**ALDH2 (Aldehyde dehydrogenase, mitochondrial), Bos taurus**

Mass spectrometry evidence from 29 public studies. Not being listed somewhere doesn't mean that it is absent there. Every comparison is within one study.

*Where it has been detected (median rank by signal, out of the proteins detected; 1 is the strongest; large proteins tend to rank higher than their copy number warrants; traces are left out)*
  kidney  rank 14 of 5200 (1 study)
  liver  rank 17 of 720 (1 study)
  submandibular gland  rank 37 of 3100 (1 study)
  4-6 cell embryo  rank 75 of 1600 (1 study)
  embryo  rank 78 of 1700 (1 study)
  peripheral blood lymphocytes  rank 82 of 1900 (1 study)
  milk somatic cells  rank 93 of 1500 (1 study)
  arcuate nucleus  rank 160 of 4300 (1 study)
  anterior pituitary  rank 160 of 3800 (1 study)
  endometrial epithelial cells  rank 130 of 1700 (1 study)
  8-12 cell embryo  rank 130 of 1600 (1 study)
  testis  rank 220 of 4400 (1 study)
  rumen wall  rank 84 of 560 (1 study)
  oocytes  rank 160 of 840 (1 study)
  corpus luteum  rank 240 of 1700 (1 study)
  skeletal muscle  rank 180 of 940 (1 study)
  sperm  rank 260 of 1700 (3 studies, 250 to 300)
  cerebral cortex  rank 220 of 1200 (1 study)
  rumen epithelium  rank 350 of 3000 (1 study)
  myoblasts  rank 450 of 4800 (1 study)
  longissimus thoracis muscle  rank 160 of 600 (1 study)
  granulosa cells  rank 500 of 4100 (1 study)
  blastocyst  rank 430 of 2200 (2 studies, 130 to 720)
  soft palate epithelial cells (Bos taurus with Foot-and-mouth disease virus)  rank 800 of 2400 (1 study)
  MDBK cells  rank 1100 of 3100 (1 study)
  MDBK cells (Bos taurus with Caprine alphaherpesvirus 1)  rank 1100 of 3100 (1 study)

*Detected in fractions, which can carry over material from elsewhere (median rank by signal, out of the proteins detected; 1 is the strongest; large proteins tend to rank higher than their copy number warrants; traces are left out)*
  liver, membranes  rank 52 of 1000 (1 study)
  heart, mitochondria  rank 140 of 3500 (1 study)
  oviduct, decellularized extracellular matrix  rank 550 of 2500 (1 study)
  endometrium, decellularized extracellular matrix  rank 500 of 1900 (1 study)
  ovarian medulla, decellularized extracellular matrix  rank 650 of 2200 (1 study)

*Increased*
  culture medium of knee articular cartilage explants from 1-2-week-old calves | TNFα/IL-6/sIL-6R cytokines vs untreated | 26× (n=3)
  culture medium of knee articular cartilage explants from 1-2-week-old calves | injury plus cytokines vs untreated | 14× (n=3)
  culture medium of knee articular cartilage explants from 1-2-week-old calves | dexamethasone vs untreated | 10× (n=3)
  corpus luteum of German Fleckvieh dairy cows | estrous cycle day 8-12 vs day 5-7 | 3.1× (n=8)
  corpus luteum of German Fleckvieh dairy cows | pregnancy month 1-2 vs estrous cycle day 8-12 | 2.2× (n=8)
  corpus luteum of German Fleckvieh dairy cows | pregnancy month >7 vs month 1-2 | 2.8× (n=8)
  primary bovine myoblast lines derived from skeletal muscle and expanded in culture | conventional differentiation medium vs undifferentiated myoblasts in myoblast medium | 3.2× (n=2)